== Chlorocebus sabaeus SUCLA2 (Succinate-CoA ligase ADP-forming beta subunit) ==

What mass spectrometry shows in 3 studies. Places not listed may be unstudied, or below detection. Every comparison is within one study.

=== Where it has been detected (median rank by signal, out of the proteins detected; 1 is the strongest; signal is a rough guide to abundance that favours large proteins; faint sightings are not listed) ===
- Vero E6 cells  no. 1800 of 6100 (1 study)
- COS-7 cells  no. 2100 of 7900 (1 study)
- Vero E6 cells (Chlorocebus sabaeus with Severe acute respiratory syndrome coronavirus 2)  no. 2000 of 5300 (2 studies, 1900 to 2200)